**Poly(3-hydroxyalkanoic acid) synthase 1 (phaC1) in Pseudomonas aeruginosa [G3XCV5]**

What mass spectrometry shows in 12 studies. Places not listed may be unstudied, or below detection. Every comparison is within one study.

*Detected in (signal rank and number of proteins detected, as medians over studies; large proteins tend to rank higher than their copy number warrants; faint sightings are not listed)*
cultured cells: #1000 of 3300 (9 studies, middle half 570 to 1500)
pellicle biofilm: #890 of 1800 (1 study)
cultured cells (Pseudomonas aeruginosa with Pseudomonas phage WCHPA-P1): #1700 of 3400 (1 study)
cultured cells (Pseudomonas aeruginosa with Pseudomonas phage phiKZ): #2000 of 3000 (2 studies, 1700 to 2300)

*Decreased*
oxaborole-resistant mutant 10 vs wild type — Pseudomonas aeruginosa cultured in LB medium to early stationary phase — 1.5x (n=4)
oxaborole-resistant mutant 11 vs wild type — Pseudomonas aeruginosa cultured in LB medium to early stationary phase — 1.8x (n=4)
nutrient-replete growth vs 48 h nitrogen starvation — Pseudomonas aeruginosa UCBPP-PA14 cells in MOPS minimal medium — 7.9x (n=4)

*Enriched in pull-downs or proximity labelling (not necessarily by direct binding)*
50 µM D3 probe enrichment vs DMSO — streptavidin enrichments of D3 probe-labelled proteins from Pseudomonas aeruginosa PAO1 cells — 2.4x (n=4)
100 µM D3 probe enrichment vs DMSO — streptavidin enrichments of D3 probe-labelled proteins from Pseudomonas aeruginosa PAO1 cells — 2.4x (n=4)
10 µM D3 probe enrichment vs DMSO — streptavidin enrichments of D3 probe-labelled proteins from Pseudomonas aeruginosa PAO1 cells — 4.4x (n=4)